LOC106510200 Glutathione S-transferase in Sus scrofa

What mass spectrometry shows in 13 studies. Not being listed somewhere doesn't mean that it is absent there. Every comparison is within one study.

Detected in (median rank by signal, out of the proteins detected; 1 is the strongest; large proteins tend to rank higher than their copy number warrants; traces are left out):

  liver  #68 of 1900 (1 study)
  duodenum  #100 of 3500 (1 study)
  stomach pylorus  #170 of 3000 (1 study)
  fermented sausage (Sus scrofa with Lactococcus lactis)  #180 of 1900 (1 study)
  pancreas  #500 of 6000 (1 study)
  jejunum  #530 of 3500 (1 study)
  skeletal muscle  #440 of 1900 (2 studies, 420 to 460)
  caudate nucleus  #760 of 5100 (1 study)
  lung  #830 of 6100 (1 study)
  cerebral cortex  #850 of 4600 (1 study)
  heart left ventricle  #850 of 3500 (1 study)
  stomach fundus  #820 of 2400 (1 study)
  ileum  #1100 of 3300 (1 study)
  proximal colon  #1400 of 3500 (1 study)

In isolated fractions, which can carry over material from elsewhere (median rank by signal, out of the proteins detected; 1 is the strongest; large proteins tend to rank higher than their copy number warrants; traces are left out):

  liver, microsomes  #120 of 1800 (1 study)
  gastric parietal cells, tubulovesicles  #480 of 2400 (1 study)
  gastric parietal cells, stimulation-associated vesicles  #560 of 2400 (1 study)
  seminal plasma, extracellular vesicles  #480 of 1700 (1 study)

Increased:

  abdominal sepsis with early APRV vs sham laparotomy [blood plasma of female Yorkshire pigs depleted of abundant proteins, 36 h into the experiment]: 11× (n=4)

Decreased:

  Duchenne muscular dystrophy model (DMD exon 52 deletion) vs wild type [skeletal muscle (tibialis cranialis) of 3.5-month-old pigs]: 2.1× (n=3)